# Proteins released from adult female Brugia malayi membrane fraction during mock incubation (1 to 208 of 626)

A membrane pellet was made from adult female Brugia malayi by ultracentrifugation of a worm homogenate and washed. It was then incubated in buffer for 30 minutes at 37 °C without phosphatidylinositol-specific phospholipase C, the enzyme that releases GPI-anchored proteins. The membranes were spun down again, and the proteins left in the supernatant were analysed. This mock sample captures proteins that come off the membrane preparation without any enzyme: loosely associated, trapped or leftover soluble material, not the membrane proteome itself.

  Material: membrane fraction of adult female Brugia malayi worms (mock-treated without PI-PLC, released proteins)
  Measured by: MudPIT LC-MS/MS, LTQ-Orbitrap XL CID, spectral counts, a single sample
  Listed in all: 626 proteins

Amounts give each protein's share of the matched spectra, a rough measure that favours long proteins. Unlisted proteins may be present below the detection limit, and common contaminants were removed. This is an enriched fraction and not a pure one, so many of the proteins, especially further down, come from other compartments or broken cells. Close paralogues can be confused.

| gene | accession | description | organism | share (%) |
| --- | --- | --- | --- | --- |
| WBGene00223872 | Bm3611 |  |  | 6.7 |
| WBGene00224520 | Bm4259b | 14-3-3-like protein 2, putative |  | 4.5 |
| WBGene00234226 | Bm13965 | enolase, putative |  | 3.1 |
| WBGene00227911 | Bm7650 | histone H2A, putative |  | 2.8 |
| WBGene00223496 | Bm3235 |  |  | 2.8 |
| WP_011256548.1 | WP_011256548.1 | molecular chaperone GroES | Wolbachia endosymbiont | 2.8 |
| WBGene00234141 | Bm13880 | triosephosphate isomerase, putative |  | 2.6 |
| WBGene00234096 | Bm13835 |  |  | 2.4 |
| WBGene00224373 | Bm4112b | histone H4, putative |  | 2.2 |
| WBGene00223467 | Bm3206 | histone H2B 2, putative |  | 2 |
| WBGene00226588 | Bm6327 | chaperonine protein HSP60, putative |  | 1.8 |
| WBGene00233940 | Bm13679 |  |  | 1.6 |
| WBGene00225347 | Bm5086 | actin 1, putative |  | 1.6 |
| WBGene00224722 | Bm4461 | Glycogenin-1, putative |  | 1.5 |
| WBGene00233914 | Bm13653 |  |  | 1.3 |
| WBGene00222255 | Bm1994 | valosin containing protein, putative |  | 1.3 |
| WBGene00230023 | Bm9762 | histone H2A, putative |  | 1.2 |
| WBGene00222551 | Bm2290 |  |  | 1.2 |
| WBGene00225841 | Bm5580 | fructose-bisphosphate aldolase 1, putative |  | 1.1 |
| WBGene00223447 | Bm3186a |  |  | 1.1 |
| WBGene00224538 | Bm4277 | galectin, putative |  | 1.1 |
| WBGene00224891 | Bm4630 | transglutaminase, putative |  | 1 |
| WBGene00223506 | Bm3245b |  |  | 0.88 |
| WBGene00228581 | Bm8320 | retinitis pigmentosa GTPase regulator, putative |  | 0.84 |
| WBGene00226673 | Bm6412a | calreticulin precursor, putative |  | 0.75 |
| WBGene00224377 | Bm4116 |  |  | 0.73 |
| WBGene00225456 | Bm5195a | elongation factor 1-alpha (EF-1-alpha), putative |  | 0.72 |
| WBGene00230620 | Bm10359 | Hypothetical RNA-binding protein T28D9.2 in chromosome II, putative |  | 0.63 |
| WBGene00222945 | Bm2684 | Hypothetical UPF0205 protein C40H1.5 in chromosome III precursor, putative |  | 0.6 |
| WBGene00233922 | Bm13661 | Heat shock 70 kDa protein C precursor, putative | Brugia malayi | 0.59 |
| Bm1_28435 | P91850 | Macrophage migration inhibitory factor homolog | Brugia malayi | 0.53 |
| WBGene00234164 | Bm13903 | ATP synthase delta chain, mitochondrial precursor, putative | Brugia malayi | 0.48 |
| WBGene00226528 | Bm6267 | galectin, putative |  | 0.47 |
| WBGene00224905 | Bm4644 | fumarase, putative |  | 0.46 |
| WBGene00225960 | Bm5699a |  |  | 0.42 |
| WBGene00230077 | Bm9816 | leucyl aminopeptidase, putative |  | 0.42 |
| WBGene00234100 | Bm13839 | Phosphoglycerate kinase, putative |  | 0.42 |
| WBGene00226543 | Bm6282 |  |  | 0.39 |
| WBGene00226345 | Bm6084 |  |  | 0.38 |
| WBGene00231447 | Bm11186 |  |  | 0.38 |
| WBGene00233924 | Bm13663 | Hypothetical 86.9 kDa protein C30C11.4 in chromosome III, putative |  | 0.38 |
| WBGene00226271 | Bm6010 |  |  | 0.38 |
| Bm14250 | Bm14250 | Bm14250 | Brugia malayi | 0.37 |
| WBGene00223471 | Bm3210 | small heat shock protein - nematode, putative |  | 0.37 |
| Bm10899 | Bm10899 | Bm10899 | Brugia malayi | 0.36 |
| WBGene00227507 | Bm7246c | Tropomyosin family protein |  | 0.36 |
| WP_083750406.1 | WP_083750406.1 | hypothetical protein | Wolbachia endosymbiont | 0.36 |
| WBGene00226773 | Bm6512 |  |  | 0.35 |
| WBGene00224361 | Bm4100 |  |  | 0.35 |
| WBGene00227404 | Bm7143 | cyclophilin-type peptidyl-prolyl cis-trans isomerase-2, Bmcyp-2 |  | 0.34 |
| WBGene00226649 | Bm6388 |  |  | 0.33 |
| WBGene00225233 | Bm4972 | Spectrin alpha chain, putative |  | 0.32 |
| WBGene00229182 | Bm8921 | DEK protein, putative |  | 0.32 |
| WBGene00229619 | Bm9358 | collagen, putative |  | 0.31 |
| WBGene00230930 | Bm10669a |  |  | 0.31 |
| WBGene00228893 | Bm8632 | high mobility group protein |  | 0.3 |
| groEL | Q5GST5 | Chaperonin GroEL | Wolbachia endosymbiont | 0.3 |
| WBGene00234116 | Bm13855 |  |  | 0.29 |
| WBGene00224804 | Bm4543 | Major Sperm Protein (MSP), putative cytoskeletal MSP |  | 0.29 |
| WBGene00229621 | Bm9360 | collagen, putative |  | 0.28 |
| WBGene00233060 | Bm12799 | Papain family cysteine protease containing protein |  | 0.27 |
| WBGene00233915 | Bm13654 | oxidoreductase, zinc-binding dehydrogenase family protein | Brugia malayi | 0.27 |
| Bm13727 | Bm13727 | Superoxide dismutase [Cu-Zn] | Brugia malayi | 0.27 |
| WBGene00234054 | Bm13793 | insulin-degrading enzyme, putative | Brugia malayi | 0.27 |
| WBGene00223487 | Bm3226 |  |  | 0.26 |
| WBGene00225062 | Bm4801a | Fibronectin type III domain containing protein |  | 0.26 |
| WBGene00228588 | Bm8327 |  |  | 0.26 |
| WBGene00223334 | Bm3073a |  |  | 0.26 |
| WBGene00226114 | Bm5853 | Leucine Rich Repeat family protein |  | 0.25 |
| WP_011256212.1 | WP_011256212.1 | porin | Wolbachia endosymbiont | 0.25 |
| WBGene00234041 | Bm13780 | cyclophilin-type peptidyl-prolyl cis-trans isomerase-15, Bmcyp-5 | Brugia malayi | 0.24 |
| WP_011256630.1 | WP_011256630.1 | P44/Msp2 family outer membrane protein | Wolbachia endosymbiont | 0.24 |
| WBGene00224517 | Bm4256 |  |  | 0.24 |
| WBGene00224545 | Bm4284b | Troponin T, putative |  | 0.23 |
| WBGene00231083 | Bm10822a |  |  | 0.23 |
| WBGene00231118 | Bm10857 |  |  | 0.23 |
| Bm14109 | Bm14109 | Bm14109 | Brugia malayi | 0.23 |
| WBGene00223517 | Bm3256a | cytoplasmic intermediate filament protein, putative |  | 0.23 |
| WBGene00228623 | Bm8362a | Sugar transporter family protein |  | 0.23 |
| WBGene00225463 | Bm5202 | N(4)-(Beta-N-acetylglucosaminyl)-L-asparaginase, putative |  | 0.21 |
| WBGene00225962 | Bm5701 |  |  | 0.21 |
| Bm10410 | Bm10410 | Bm10410 | Brugia malayi | 0.21 |
| WBGene00229305 | Bm9044 |  |  | 0.21 |
| WBGene00234109 | Bm13848 | Rab GDP dissociation inhibitor alpha, putative |  | 0.21 |
| WBGene00228755 | Bm8494 | UNC-52\/Perlecan, putative |  | 0.2 |
| WBGene00234207 | Bm13946 |  |  | 0.19 |
| Bm12511 | Bm12511 | Bm12511 | Brugia malayi | 0.19 |
| WBGene00222275 | Bm2014 | oxidoreductase, short chain dehydrogenase\/reductase family protein |  | 0.19 |
| WBGene00225766 | Bm5505 | Gamma-glutamyltranspeptidase family protein |  | 0.18 |
| WBGene00226162 | Bm5901 |  |  | 0.18 |
| WBGene00228285 | Bm8024 | Nematode cuticle collagen N-terminal domain containing protein |  | 0.18 |
| WBGene00223012 | Bm2751 |  |  | 0.18 |
| WBGene00222353 | Bm2092b | Immunoglobulin I-set domain containing protein |  | 0.18 |
| WBGene00225972 | Bm5711 | NADH-ubiquinone oxidoreductase 30 kDa subunit, mitochondrial precursor, putative |  | 0.18 |
| WBGene00226463 | Bm6202a |  |  | 0.17 |
| WBGene00223328 | Bm3067 | nucleosome assembly protein 1, putative |  | 0.17 |
| WBGene00226904 | Bm6643 | high mobility group protein, putative |  | 0.17 |
| WBGene00234275 | Bm14014 | adenylate kinase isoenzyme 1, putative | Brugia malayi | 0.17 |
| WBGene00222151 | Bm1890 |  |  | 0.17 |
| WBGene00227595 | Bm7334 | Major antigen, putative |  | 0.16 |
| Bm13837 | Bm13837 | ATP synthase subunit alpha | Brugia malayi | 0.16 |
| WBGene00224743 | Bm4482 | Hyaluronan \/ mRNA binding family protein |  | 0.16 |
| WBGene00229707 | Bm9446 |  |  | 0.16 |
| Bm12956 | Bm12956 | Bm12956 | Brugia malayi | 0.16 |
| WBGene00224408 | Bm4147 | Malate dehydrogenase, cytoplasmic, putative |  | 0.16 |
| WBGene00229607 | Bm9346 | Transthyretin-like family protein |  | 0.16 |
| WBGene00227889 | Bm7628 | FF domain containing protein |  | 0.15 |
| WBGene00225405 | Bm5144 | linker histone H1 and H5 family protein |  | 0.15 |
| WBGene00223682 | Bm3421a |  |  | 0.15 |
| WBGene00221974 | Bm1713 |  |  | 0.15 |
| WBGene00223075 | Bm2814 | XAP5 protein |  | 0.15 |
| WBGene00225845 | Bm5584a |  |  | 0.14 |
| WBGene00222489 | Bm2228 |  |  | 0.14 |
| WBGene00234140 | Bm13879 | chaperonin-10 kDa, putative | Brugia malayi | 0.14 |
| WBGene00224213 | Bm3952a | OV-16 antigen precursor, putative |  | 0.14 |
| WBGene00228981 | Bm8720 | Probable histone H2B 4, putative |  | 0.14 |
| WBGene00227646 | Bm7385 |  |  | 0.13 |
| WBGene00222686 | Bm2425 |  |  | 0.13 |
| WBGene00225546 | Bm5285 |  |  | 0.13 |
| WBGene00225559 | Bm5298 |  |  | 0.13 |
| WBGene00223423 | Bm3162 | Paramyosin, putative |  | 0.13 |
| WBGene00221977 | Bm1716 |  |  | 0.13 |
| WBGene00223999 | Bm3738 |  |  | 0.13 |
| WBGene00229334 | Bm9073 |  |  | 0.13 |
| WBGene00224441 | Bm4180 |  |  | 0.13 |
| WBGene00222580 | Bm2319a |  |  | 0.13 |
| WBGene00227427 | Bm7166 | transcription elongation factor B polypeptide 1, putative |  | 0.12 |
| WBGene00226306 | Bm6045a | Hsp20\/alpha crystallin family protein |  | 0.12 |
| WBGene00232840 | Bm12579 | SH2 domain containing protein |  | 0.12 |
| WBGene00223009 | Bm2748 |  |  | 0.12 |
| WBGene00224972 | Bm4711 |  |  | 0.12 |
| Bm10329 | Bm10329 | Bm10329 | Brugia malayi | 0.12 |
| WBGene00226805 | Bm6544 |  |  | 0.12 |
| WBGene00225258 | Bm4997 | beta-G spectrin, identical |  | 0.12 |
| WBGene00234221 | Bm13960 | Probable citrate synthase, mitochondrial precursor, putative |  | 0.12 |
| WBGene00234137 | Bm13876 | inorganic pyrophosphatase, putative |  | 0.12 |
| WBGene00224644 | Bm4383a |  |  | 0.12 |
| WBGene00222031 | Bm1770a |  |  | 0.11 |
| WBGene00232647 | Bm12386a |  |  | 0.11 |
| WBGene00232889 | Bm12628a | Chitin binding Peritrophin-A domain containing protein |  | 0.11 |
| WBGene00222771 | Bm2510 | thioredoxin, putative |  | 0.11 |
| WBGene00222569 | Bm2308 | Immunoglobulin I-set domain containing protein |  | 0.11 |
| WBGene00225658 | Bm5397 | probable spectrin beta chain, putative |  | 0.11 |
| WBGene00224042 | Bm3781 | Cold-shock DNA-binding domain containing protein |  | 0.11 |
| WBGene00231761 | Bm11500 | Calcium binding EGF domain containing protein | Brugia malayi | 0.11 |
| Bm14333 | Bm14333 | Chitin-binding type-2 domain-containing protein | Brugia malayi | 0.11 |
| WBGene00227836 | Bm7575 | Hypothetical UPF0054 protein TTE0972, putative |  | 0.11 |
| WBGene00228973 | Bm8712a | microfilarial sheath protein, identical |  | 0.11 |
| WBGene00221090 | Bm829 |  |  | 0.11 |
| WBGene00224169 | Bm3908 |  |  | 0.11 |
| WBGene00229134 | Bm8873 |  |  | 0.11 |
| Bm10813 | Bm10813 | Bm10813 | Brugia malayi | 0.11 |
| WBGene00222040 | Bm1779a |  |  | 0.11 |
| WBGene00234007 | Bm13746 | phosphoglucomutase, putative | Brugia malayi | 0.1 |
| WBGene00233958 | Bm13697a | ATP-dependent helicase DDX48, putative |  | 0.1 |
| WBGene00223910 | Bm3649 | 24 kDa secreted protein, putative |  | 0.1 |
| WBGene00234173 | Bm13912 | small nuclear ribonucleoprotein G, putative |  | 0.1 |
| WBGene00229298 | Bm9037a | prolyl oligopeptidase family protein |  | 0.1 |
| Bm17986 | Bm17986 | Adenylyl cyclase-associated protein | Brugia malayi | 0.099 |
| WBGene00227754 | Bm7493 | Mediator protein 4, putative |  | 0.099 |
| WBGene00225573 | Bm5312 |  |  | 0.099 |
| WBGene00222065 | Bm1804 | DJ-1 family protein |  | 0.099 |
| WBGene00234156 | Bm13895a | Translationally controlled tumor protein, putative |  | 0.099 |
| WBGene00233946 | Bm13685 | retinoblastoma-binding protein., putative |  | 0.099 |
| WBGene00234323 | Bm14062a |  |  | 0.099 |
| WBGene00223646 | Bm3385 | conserved hypothetical protein |  | 0.099 |
| WBGene00223955 | Bm3694 | Low-density lipoprotein receptor-related protein, putative |  | 0.099 |
| WBGene00222233 | Bm1972b | EGF-like domain containing protein |  | 0.099 |
| WBGene00226872 | Bm6611 | S-phase kinase-associated protein SKR-1 , putative |  | 0.099 |
| Bm10905 | Bm10905 | Bm10905 | Brugia malayi | 0.099 |
| WBGene00229889 | Bm9628 |  |  | 0.099 |
| WBGene00224651 | Bm4390 | metallopeptidase family M24 containing protein |  | 0.099 |
| Bm10577 | Bm10577 | Major sperm protein | Brugia malayi | 0.094 |
| WBGene00229268 | Bm9007 | EGF-like domain containing protein |  | 0.094 |
| WP_011256617.1 | WP_011256617.1 | insulinase family protein | Wolbachia endosymbiont | 0.094 |
| WBGene00231042 | Bm10781 | Transthyretin-like family protein |  | 0.094 |
| WBGene00226192 | Bm5931a | carbohydrate phosphorylase, putative |  | 0.094 |
| WBGene00227801 | Bm7540 | Troponin family protein |  | 0.094 |
| WBGene00225502 | Bm5241 | Amylo-alpha-1,6-glucosidase family protein |  | 0.089 |
| WBGene00227112 | Bm6851a | splicing factor, CC1-like family protein |  | 0.089 |
| WP_041571578.1 | WP_041571578.1 | peroxiredoxin | Wolbachia endosymbiont | 0.089 |
| WBGene00234167 | Bm13906a |  |  | 0.089 |
| WBGene00228445 | Bm8184 | conserved hypothetical protein,hypothetical protein |  | 0.089 |
| WBGene00224768 | Bm4507a | conserved hypothetical protein |  | 0.089 |
| WBGene00222349 | Bm2088a | p27, putative |  | 0.089 |
| Bm12558 | Bm12558 | Uncharacterized protein | Brugia malayi | 0.089 |
| WBGene00225350 | Bm5089 | EF hand family protein |  | 0.089 |
| WBGene00225849 | Bm5588a | conserved hypothetical protein,hypothetical protein |  | 0.089 |
| WBGene00224490 | Bm4229 | Peptidase family M1 containing protein |  | 0.084 |
| WBGene00222893 | Bm2632a |  |  | 0.084 |
| WBGene00268538 | Bm17395 |  |  | 0.084 |
| dnaK | Q5GSE1 | Chaperone protein DnaK | Wolbachia endosymbiont | 0.084 |
| WBGene00225496 | Bm5235 | conserved hypothetical protein,hypothetical protein |  | 0.084 |
| WBGene00233997 | Bm13736 | transketolase, putative |  | 0.084 |
| WBGene00228986 | Bm8725 | sheath protein 5, identical |  | 0.084 |
| WBGene00229394 | Bm9133 | calcyclin binding protein-like |  | 0.084 |
| WBGene00222619 | Bm2358a | SRP40, C-terminal domain containing protein |  | 0.084 |
| WBGene00223188 | Bm2927a | Laminin-like protein C54D1.5 precursor, putative |  | 0.079 |
| WBGene00228418 | Bm8157 | ShTK domain containing protein |  | 0.079 |
| atpD | Q5GRU7 | ATP synthase subunit beta | Wolbachia endosymbiont | 0.079 |
| WP_011256353.1 | WP_011256353.1 | OmpA family protein | Wolbachia endosymbiont | 0.079 |
| WBGene00225983 | Bm5722 |  |  | 0.079 |
| WBGene00226211 | Bm5950a |  |  | 0.079 |
| WBGene00222756 | Bm2495 | WD40-like Beta Propeller Repeat family protein |  | 0.079 |
| WBGene00231627 | Bm11366a | nuclear anchorage defective protein ANC-1, putative |  | 0.079 |
| WBGene00224506 | Bm4245 | PAN domain containing protein |  | 0.079 |
| WBGene00231732 | Bm11471a |  |  | 0.079 |
| WBGene00228241 | Bm7980 |  |  | 0.074 |

The list is dominated by abundant cytoplasmic and nuclear proteins such as 14-3-3, enolase, triosephosphate isomerase, core histones, HSP60 and actin, which is consistent with material carried over from a crude pellet. The chaperone GroES is of bacterial origin and most likely comes from the Wolbachia endosymbiont. Few classical integral membrane proteins are prominent, so this list should not be read as a membrane protein inventory.